== SLC25A4 (Uncharacterized protein) in Cavia porcellus [H0V528] ==

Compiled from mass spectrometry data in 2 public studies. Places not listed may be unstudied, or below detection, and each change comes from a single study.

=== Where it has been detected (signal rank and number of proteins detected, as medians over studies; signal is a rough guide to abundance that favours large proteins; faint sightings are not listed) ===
• cochlea; #46 of 1300 (1 study)
• retina; #860 of 6600 (1 study)
• sclera; #1100 of 6100 (1 study)
• choroid; #1500 of 6700 (1 study)